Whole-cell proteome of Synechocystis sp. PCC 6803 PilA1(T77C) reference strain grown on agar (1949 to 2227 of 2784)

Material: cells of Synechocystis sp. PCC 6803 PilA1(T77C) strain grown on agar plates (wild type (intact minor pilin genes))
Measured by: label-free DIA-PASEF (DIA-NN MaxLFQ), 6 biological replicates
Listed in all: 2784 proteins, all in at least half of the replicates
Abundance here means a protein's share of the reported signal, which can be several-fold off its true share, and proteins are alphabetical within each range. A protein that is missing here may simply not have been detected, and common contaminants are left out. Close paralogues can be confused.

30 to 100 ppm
{"Gene or accession": "ccmN", "Protein name": "Carboxysome assembly protein CcmN"}
{"Gene or accession": "chr1_296766", "Protein name": ""}
{"Gene or accession": "coaD", "Protein name": "Phosphopantetheine adenylyltransferase"}
{"Gene or accession": "cry", "Protein name": "Cryptochrome DASH"}
{"Gene or accession": "ddpX", "Protein name": "D-alanyl-D-alanine dipeptidase"}
{"Gene or accession": "dnaG", "Protein name": "DNA primase"}
{"Gene or accession": "folP", "Protein name": "Dihydropteroate synthase"}
{"Gene or accession": "ggtA", "Protein name": "Osmoprotective compounds uptake ATP-binding protein GgtA"}
{"Gene or accession": "ggtB", "Protein name": "Osmoprotective compounds-binding protein GgtB"}
{"Gene or accession": "hhoB", "Protein name": "Putative serine protease HhoB"}
{"Gene or accession": "miaB", "Protein name": "tRNA-2-methylthio-N(6)-dimethylallyladenosine synthase"}
{"Gene or accession": "murB", "Protein name": "UDP-N-acetylenolpyruvoylglucosamine reductase"}
{"Gene or accession": "prmC", "Protein name": "Release factor glutamine methyltransferase"}
{"Gene or accession": "psysa_6752", "Protein name": ""}
{"Gene or accession": "recN", "Protein name": "DNA repair protein RecN"}
{"Gene or accession": "recQ", "Protein name": "ATP-dependent DNA helicase RecQ"}
{"Gene or accession": "ribF", "Protein name": "Bifunctional riboflavin kinase/FMN adenylyltransferase"}
{"Gene or accession": "sll0016", "Protein name": ""}
{"Gene or accession": "sll0055", "Protein name": "Processing protease"}
{"Gene or accession": "sll0063", "Protein name": "Putative transport protein sll0063"}
{"Gene or accession": "sll0260", "Protein name": "UPF0053 protein sll0260"}
{"Gene or accession": "sll0261", "Protein name": "Potassium channel"}
{"Gene or accession": "sll0298", "Protein name": "Sll0298 protein"}
{"Gene or accession": "sll0321", "Protein name": "Sll0321 protein"}
{"Gene or accession": "sll0383", "Protein name": ""}
{"Gene or accession": "sll0501", "Protein name": "Uncharacterized glycosyltransferase sll0501"}
{"Gene or accession": "sll0549", "Protein name": "Sll0549 protein"}
{"Gene or accession": "sll0630", "Protein name": "Sll0630 protein"}
{"Gene or accession": "sll0742", "Protein name": "Sll0742 protein"}
{"Gene or accession": "sll0823", "Protein name": ""}
{"Gene or accession": "sll0871", "Protein name": "Sll0871 protein"}
{"Gene or accession": "sll0980", "Protein name": "Sll0980 protein"}
{"Gene or accession": "sll1009", "Protein name": ""}
{"Gene or accession": "sll1011", "Protein name": "Sll1011 protein"}
{"Gene or accession": "sll1022", "Protein name": "Sll1022 protein"}
{"Gene or accession": "sll1104", "Protein name": ""}
{"Gene or accession": "sll1123", "Protein name": "Sll1123 protein"}
{"Gene or accession": "sll1203", "Protein name": "Sll1203 protein"}
{"Gene or accession": "sll1276", "Protein name": "ABC transporter"}
{"Gene or accession": "sll1469", "Protein name": "Sll1469 protein"}
{"Gene or accession": "sll1475", "Protein name": "histidine kinase"}
{"Gene or accession": "sll1527", "Protein name": "Sll1527 protein"}
{"Gene or accession": "sll1573", "Protein name": "Sll1573 protein"}
{"Gene or accession": "sll1643", "Protein name": "5-formyltetrahydrofolate cyclo-ligase"}
{"Gene or accession": "sll1651", "Protein name": ""}
{"Gene or accession": "sll1704", "Protein name": ""}
{"Gene or accession": "sll1766", "Protein name": "Uncharacterized protein sll1766"}
{"Gene or accession": "sll1886", "Protein name": "Sll1886 protein"}
{"Gene or accession": "sll1995", "Protein name": "Sll1995 protein"}
{"Gene or accession": "sll5066", "Protein name": "Sll5066 protein"}
{"Gene or accession": "sll8004", "Protein name": "Sll8004 protein"}
{"Gene or accession": "sll8012", "Protein name": "Uncharacterized protein"}
{"Gene or accession": "sll8049", "Protein name": "Type I site-specific deoxyribonuclease chain R"}
{"Gene or accession": "slr0088", "Protein name": ""}
{"Gene or accession": "slr0091", "Protein name": "Aldehyde dehydrogenase"}
{"Gene or accession": "slr0120", "Protein name": ""}
{"Gene or accession": "slr0286", "Protein name": "Slr0286 protein"}
{"Gene or accession": "slr0303", "Protein name": "Slr0303 protein"}
{"Gene or accession": "slr0323", "Protein name": ""}
{"Gene or accession": "slr0351", "Protein name": "Slr0351 protein"}
{"Gene or accession": "slr0383", "Protein name": "Slr0383 protein"}
{"Gene or accession": "slr0418", "Protein name": "Slr0418 protein"}
{"Gene or accession": "slr0479", "Protein name": "Slr0479 protein"}
{"Gene or accession": "slr0544", "Protein name": "ABC transporter"}
{"Gene or accession": "slr0594", "Protein name": "Slr0594 protein"}
{"Gene or accession": "slr0615", "Protein name": "ABC transporter"}
{"Gene or accession": "slr0640", "Protein name": "histidine kinase"}
{"Gene or accession": "slr0810", "Protein name": "Slr0810 protein"}
{"Gene or accession": "slr0870", "Protein name": "Slr0870 protein"}
{"Gene or accession": "slr0872", "Protein name": "Slr0872 protein"}
{"Gene or accession": "slr0880", "Protein name": ""}
{"Gene or accession": "slr0887", "Protein name": "Slr0887 protein"}
{"Gene or accession": "slr0977", "Protein name": "Transport permease protein"}
{"Gene or accession": "slr1048", "Protein name": ""}
{"Gene or accession": "slr1107", "Protein name": "Slr1107 protein"}
{"Gene or accession": "slr1167", "Protein name": "Uncharacterized oxidoreductase slr1167"}
{"Gene or accession": "slr1213", "Protein name": "AraC subfamily"}
{"Gene or accession": "slr1515", "Protein name": "Slr1515 protein"}
{"Gene or accession": "slr1543", "Protein name": "DNA-damage-inducible protein"}
{"Gene or accession": "slr1547", "Protein name": "Slr1547 protein"}
{"Gene or accession": "slr1575", "Protein name": "Slr1575 protein"}
{"Gene or accession": "slr1608", "Protein name": "Uncharacterized protein slr1608"}
{"Gene or accession": "slr1660", "Protein name": "Slr1660 protein"}
{"Gene or accession": "slr1661", "Protein name": "Slr1661 protein"}
{"Gene or accession": "slr1692", "Protein name": "Slr1692 protein"}
{"Gene or accession": "slr1788", "Protein name": "Slr1788 protein"}
{"Gene or accession": "slr1799", "Protein name": "Slr1799 protein"}
{"Gene or accession": "slr1807", "Protein name": "Slr1807 protein"}
{"Gene or accession": "slr1932", "Protein name": "Slr1932 protein"}
{"Gene or accession": "slr1980", "Protein name": "Slr1980 protein"}
{"Gene or accession": "slr5118", "Protein name": "Slr5118 protein"}
{"Gene or accession": "slr8016", "Protein name": "Plasmid partitioning protein"}
{"Gene or accession": "slr8030", "Protein name": "Slr8030 protein"}
{"Gene or accession": "ssl0385", "Protein name": ""}
{"Gene or accession": "ssl2814", "Protein name": ""}
{"Gene or accession": "ssl2823", "Protein name": ""}
{"Gene or accession": "ssr2066", "Protein name": ""}
{"Gene or accession": "ssr5009", "Protein name": "Uncharacterized protein"}
{"Gene or accession": "truA", "Protein name": "tRNA pseudouridine synthase A"}
{"Gene or accession": "truB", "Protein name": "tRNA pseudouridine synthase B"}
{"Gene or accession": "tsaD", "Protein name": "tRNA N6-adenosine threonylcarbamoyltransferase"}

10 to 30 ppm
{"Id": "aat", "Name": "Leucyl/phenylalanyl-tRNA--protein transferase"}
{"Id": "bioF", "Name": "Putative 8-amino-7-oxononanoate synthase"}
{"Id": "chlL", "Name": "Light-independent protochlorophyllide reductase iron-sulfur ATP-binding protein"}
{"Id": "chr1_195865", "Name": ""}
{"Id": "ctpA", "Name": "Carboxyl-terminal-processing protease"}
{"Id": "frp", "Name": "Fluorescence recovery protein"}
{"Id": "hik34", "Name": "Sensor histidine kinase Hik34"}
{"Id": "kaiC2", "Name": "Circadian clock protein KaiC2"}
{"Id": "lgt", "Name": "Phosphatidylglycerol--prolipoprotein diacylglyceryl transferase"}
{"Id": "lipB", "Name": "Octanoyltransferase"}
{"Id": "miaA", "Name": "tRNA dimethylallyltransferase"}
{"Id": "mraY", "Name": "Phospho-N-acetylmuramoyl-pentapeptide-transferase"}
{"Id": "mrnC", "Name": "Mini-ribonuclease 3"}
{"Id": "nadA", "Name": "Quinolinate synthase"}
{"Id": "nhaS4", "Name": "Na(+)/H(+) antiporter NhaS4"}
{"Id": "pca2_4_128", "Name": ""}
{"Id": "phoU", "Name": "Phosphate-specific transport system accessory protein PhoU homolog"}
{"Id": "pxcA", "Name": "Proton extrusion protein PxcA"}
{"Id": "rbcX", "Name": "RuBisCO chaperone RbcX"}
{"Id": "rcp1", "Name": "Response regulator Rcp1"}
{"Id": "recG", "Name": "ATP-dependent DNA helicase RecG"}
{"Id": "rimP", "Name": "Ribosome maturation factor RimP"}
{"Id": "rnc2", "Name": "Ribonuclease 3 2"}
{"Id": "sll0024", "Name": "Sll0024 protein"}
{"Id": "sll0026", "Name": ""}
{"Id": "sll0045", "Name": ""}
{"Id": "sll0085", "Name": "Sll0085 protein"}
{"Id": "sll0099", "Name": ""}
{"Id": "sll0146", "Name": "High-affinity branched-chain amino acid transport protein BraE"}
{"Id": "sll0183", "Name": "Sll0183 protein"}
{"Id": "sll0198", "Name": "Sll0198 protein"}
{"Id": "sll0237", "Name": "Sll0237 protein"}
{"Id": "sll0284", "Name": "Sll0284 protein"}
{"Id": "sll0295", "Name": "Sll0295 protein"}
{"Id": "sll0300", "Name": ""}
{"Id": "sll0306", "Name": ""}
{"Id": "sll0350", "Name": "Sll0350 protein"}
{"Id": "sll0380", "Name": ""}
{"Id": "sll0385", "Name": "Putative ABC transporter ATP-binding protein sll0385"}
{"Id": "sll0406", "Name": "Sll0406 protein"}
{"Id": "sll0436", "Name": "Sll0436 protein"}
{"Id": "sll0449", "Name": "Sll0449 protein"}
{"Id": "sll0471", "Name": "Sll0471 protein"}
{"Id": "sll0488", "Name": "Sll0488 protein"}
{"Id": "sll0564", "Name": "Sll0564 protein"}
{"Id": "sll0586", "Name": "Sll0586 protein"}
{"Id": "sll0597", "Name": "Sll0597 protein"}
{"Id": "sll0639", "Name": "Sll0639 protein"}
{"Id": "sll0646", "Name": ""}
{"Id": "sll0704", "Name": ""}
{"Id": "sll0743", "Name": "Sll0743 protein"}
{"Id": "sll0766", "Name": "UPF0758 protein sll0766"}
{"Id": "sll0779", "Name": "histidine kinase"}
{"Id": "sll0804", "Name": "Sll0804 protein"}
{"Id": "sll0839", "Name": "Sll0839 protein"}
{"Id": "sll0910", "Name": "Sll0910 protein"}
{"Id": "sll0992", "Name": "S-formylglutathione hydrolase"}
{"Id": "sll0993", "Name": "Potassium channel"}
{"Id": "sll0994", "Name": "Sll0994 protein"}
{"Id": "sll1037", "Name": "Sll1037 protein"}
{"Id": "sll1087", "Name": "Sodium-coupled permease"}
{"Id": "sll1121", "Name": "DNA 3'-5' helicase"}
{"Id": "sll1147", "Name": "Uncharacterized protein sll1147"}
{"Id": "sll1162", "Name": "Sll1162 protein"}
{"Id": "sll1193", "Name": "Sll1193 protein"}
{"Id": "sll1231", "Name": ""}
{"Id": "sll1236", "Name": "Sll1236 protein"}
{"Id": "sll1274", "Name": "Sll1274 protein"}
{"Id": "sll1354", "Name": ""}
{"Id": "sll1355", "Name": "Sll1355 protein"}
{"Id": "sll1377", "Name": "Beta-monoglucosyldiacylglycerol synthase"}
{"Id": "sll1378", "Name": "Sll1378 protein"}
{"Id": "sll1382", "Name": ""}
{"Id": "sll1400", "Name": "Sll1400 protein"}
{"Id": "sll1507", "Name": "Sll1507 protein"}
{"Id": "sll1509", "Name": "Ycf20-like protein"}
{"Id": "sll1550", "Name": "Sll1550 protein"}
{"Id": "sll1582", "Name": "Sll1582 protein"}
{"Id": "sll1606", "Name": "Sll1606 protein"}
{"Id": "sll1608", "Name": "Sll1608 protein"}
{"Id": "sll1618", "Name": "Sll1618 protein"}
{"Id": "sll1677", "Name": "Spore maturation protein B"}
{"Id": "sll1697", "Name": "Thylakoid-associated protein sll1697"}
{"Id": "sll1713", "Name": ""}
{"Id": "sll1714", "Name": "Sll1714 protein"}
{"Id": "sll1730", "Name": "Sll1730 protein"}
{"Id": "sll1946", "Name": "Sll1946 protein"}
{"Id": "sll1959", "Name": ""}
{"Id": "sll1960", "Name": "Sll1960 protein"}
{"Id": "sll5049", "Name": "Sll5049 protein"}
{"Id": "sll5075", "Name": "Sll5075 protein"}
{"Id": "sll7063", "Name": "CRISPR type III-associated protein domain-containing protein"}
{"Id": "slr0014", "Name": "Uncharacterized protein slr0014"}
{"Id": "slr0061", "Name": "Slr0061 protein"}
{"Id": "slr0114", "Name": "Slr0114 protein"}
{"Id": "slr0168", "Name": "Slr0168 protein"}
{"Id": "slr0197", "Name": "phospholipase D"}
{"Id": "slr0217", "Name": "Slr0217 protein"}
{"Id": "slr0302", "Name": "Slr0302 protein"}
{"Id": "slr0319", "Name": ""}
{"Id": "slr0341", "Name": "Slr0341 protein"}
{"Id": "slr0354", "Name": "ABC transporter"}
{"Id": "slr0358", "Name": "Slr0358 protein"}
{"Id": "slr0401", "Name": "Spermidine/putrescine-binding periplasmic protein"}
{"Id": "slr0590", "Name": "Slr0590 protein"}
{"Id": "slr0593", "Name": "cAMP protein kinase regulatory chain"}
{"Id": "slr0686", "Name": "Slr0686 protein"}
{"Id": "slr0748", "Name": "Slr0748 protein"}
{"Id": "slr0755", "Name": "Slr0755 protein"}
{"Id": "slr0815", "Name": "Slr0815 protein"}
{"Id": "slr0822", "Name": "Cation-transporting ATPase E1-E2 ATPase"}
{"Id": "slr0829", "Name": "Slr0829 protein"}
{"Id": "slr0853", "Name": ""}
{"Id": "slr0889", "Name": "Uncharacterized protein slr0889"}
{"Id": "slr0913", "Name": "Slr0913 protein"}
{"Id": "slr1037", "Name": "CheY subfamily"}
{"Id": "slr1045", "Name": "Probable ABC transporter permease protein slr1045"}
{"Id": "slr1083", "Name": "Slr1083 protein"}
{"Id": "slr1094", "Name": "Slr1094 protein"}
{"Id": "slr1119", "Name": "Slr1119 protein"}
{"Id": "slr1206", "Name": "Slr1206 protein"}
{"Id": "slr1212", "Name": ""}
{"Id": "slr1237", "Name": ""}
{"Id": "slr1253", "Name": "Slr1253 protein"}
{"Id": "slr1298", "Name": "Uncharacterized protein slr1298"}
{"Id": "slr1300", "Name": "Uncharacterized protein slr1300"}
{"Id": "slr1336", "Name": "Ca(2+)/H(+) antiporter"}
{"Id": "slr1384", "Name": "Slr1384 protein"}
{"Id": "slr1400", "Name": "histidine kinase"}
{"Id": "slr1437", "Name": "Slr1437 protein"}
{"Id": "slr1440", "Name": "Slr1440 protein"}
{"Id": "slr1484", "Name": "Slr1484 protein"}
{"Id": "slr1498", "Name": ""}
{"Id": "slr1545", "Name": ""}
{"Id": "slr1552", "Name": "Slr1552 protein"}
{"Id": "slr1564", "Name": ""}
{"Id": "slr1566", "Name": "Slr1566 protein"}
{"Id": "slr1599", "Name": "Slr1599 protein"}
{"Id": "slr1647", "Name": "UPF0014 membrane protein slr1647"}
{"Id": "slr1710", "Name": ""}
{"Id": "slr1723", "Name": ""}
{"Id": "slr1895", "Name": "Slr1895 protein"}
{"Id": "slr1902", "Name": "Transposase"}
{"Id": "slr1918", "Name": "Slr1918 protein"}
{"Id": "slr1927", "Name": "Slr1927 protein"}
{"Id": "slr1929", "Name": "Slr1929 protein"}
{"Id": "slr1943", "Name": "Uncharacterized glycosyltransferase slr1943"}
{"Id": "slr1959", "Name": "Slr1959 protein"}
{"Id": "slr1998", "Name": "Slr1998 protein"}
{"Id": "slr2009", "Name": ""}
{"Id": "slr2011", "Name": "Slr2011 protein"}
{"Id": "slr2080", "Name": "Slr2080 protein"}
{"Id": "slr2081", "Name": ""}
{"Id": "slr2098", "Name": "Circadian input-output histidine kinase CikA"}
{"Id": "slr2100", "Name": "Regulatory components of sensory transduction system"}
{"Id": "slr2119", "Name": "Slr2119 protein"}
{"Id": "slr2120", "Name": "Glucosyl-3-phosphoglycerate synthase"}
{"Id": "slr5126", "Name": "Uncharacterized protein"}
{"Id": "slr6013", "Name": "Slr6013 protein"}
{"Id": "slr6016", "Name": "Slr6016 protein"}
{"Id": "slr6043", "Name": "Slr6043 protein"}
{"Id": "slr6047", "Name": "Slr6047 protein"}
{"Id": "slr6049", "Name": "Slr6049 protein"}
{"Id": "slr6110", "Name": "Slr6110 protein"}
{"Id": "slr7013", "Name": "Slr7013 protein"}
{"Id": "slr7041", "Name": "Slr7041 protein"}
{"Id": "smpB", "Name": "SsrA-binding protein"}
{"Id": "smr0014", "Name": ""}
{"Id": "ssl0258", "Name": ""}
{"Id": "ssl2667", "Name": "NifU protein"}
{"Id": "ssl2717", "Name": "Ssl2717 protein"}
{"Id": "ssl3389", "Name": ""}
{"Id": "ssl6023", "Name": "Ssl6023 protein"}
{"Id": "ssl8003", "Name": "Uncharacterized protein"}
{"Id": "ssr1552", "Name": ""}
{"Id": "ssr2061", "Name": "Probable glutaredoxin ssr2061"}
{"Id": "ssr2422", "Name": "Thylakoid membrane protein ssr2422"}
{"Id": "trmD", "Name": "tRNA (guanine-N(1)-)-methyltransferase"}